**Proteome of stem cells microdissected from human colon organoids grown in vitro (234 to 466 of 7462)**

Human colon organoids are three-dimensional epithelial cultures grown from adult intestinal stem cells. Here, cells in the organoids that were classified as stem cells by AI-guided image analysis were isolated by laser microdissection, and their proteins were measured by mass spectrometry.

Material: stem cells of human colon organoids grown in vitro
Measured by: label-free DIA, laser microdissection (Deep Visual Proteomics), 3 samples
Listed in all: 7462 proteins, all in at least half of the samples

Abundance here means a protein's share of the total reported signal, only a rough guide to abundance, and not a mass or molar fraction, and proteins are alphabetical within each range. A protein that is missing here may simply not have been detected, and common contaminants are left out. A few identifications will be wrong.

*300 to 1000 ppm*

ACO2
ACP1
ACTN1
ACTR2
ACTR3
ADH5
AK2
AK3
AKR1C3
ALDH18A1
ALDH1A1
ALDH7A1
ALYREF
ANXA11
ARF4
ARPC2
ARPC3
ARPC4
ATIC
ATP5F1C
ATP5IF1
ATP5PB
ATP5PD
ATP5PO
BCAP31
BRD10
BSG
C1QBP
C3
CALR
CANX
CAPRIN1
CAPZA1
CAPZB
CAT
CCT4
CCT5
CCT7
CD9
CDH1
CDH17
CHCHD2P9/CHCHD2
CKAP4
CMPK1
CNDP2
CTNNA1
CTTN
CYC1
CYP51A1
DDOST
DDX3X
DDX5
DECR1
DHCR7
DHX9
DIABLO
DNM2
DSG2
DYNC1H1
DYNLL1
EIF4B
EIF4G1
EIF4H
ELAVL1
EPB41L2
EPRS1
ERH
ETFA
FABP6
FBL
FH
FLNA
FUBP1
FUBP3
G3BP1
GDI2
GFPT1
GNAI2
GNB1
GNG12
GPA33
GPX2
H1-0
H2AC21
HADHA
HADHB
HDGF
HINT1
HMGA1
HMGB2
HNRNPAB
HNRNPDL
HNRNPF
HNRNPH1
HNRNPL
HSD17B10
HSD17B4
HSP90AB2P
HSP90AB4P
HSPB1
ILF2
ILF3
IMMT
IMPDH2
IQGAP1
JUP
KHSRP
KPNB1
LAMB1
LBR
LGALS3BP
LMAN2
LMNB2
LRRC59
LSS
MACROH2A1
MAP4
MATR3
MCM3
MCM5
MCM7
MDH1
MGST2
MIF
MLEC
MTHFD1
MVP
MYL9
NACA
NASP
NDUFA13
NIPSNAP2
NME2
NQO1
OAT
PA2G4
PARK7
PARP1
PCBP2
PDCD6IP
PDHA1
PDIA4
PDIA6
PDLIM1
PHGDH
PKP2
PLS1
PPP3CA
PRDX6
PRIM1
PRKDC
PSMA4
PSMA5
PSMA7
PSMB1
PSMB6
PSMC1
PSME1
PTGES3
PYGB
RAB11B
RAB15
RAB5C
RAC1
RBBP7
RBM14
RPL11
RPL13A
RPL14
RPL18A
RPL22
RPL23
RPL24
RPL28
RPL3
RPL30
RPL34
RPL35
RPL36
RPL5
RPL9
RPN1
RPN2
RPS12
RPS15
RPS5
RPS6
RPS7
RRBP1
SCD
SDHA
SERPINB1
SFN
SH3TC2
SND1
SNRNP70
SNRPB
SNRPB2
SNRPD2
SNRPD3
SNU13
SORD
SPTAN1
SPTBN1
SQOR
SRI
SRRM2
SRSF1
SRSF9
SSR1
SUMO1
SYNCRIP
TAGLN
TBCA
TCP1
THBS1
TMED9
TMPO
TMSB4X
TOP1
TST
TXNDC17
U2AF1
U2SURP
UBE2N
VCL
VDAC1
VDAC2
VPS4B
XRCC6
YBX1
YWHAB
YWHAQ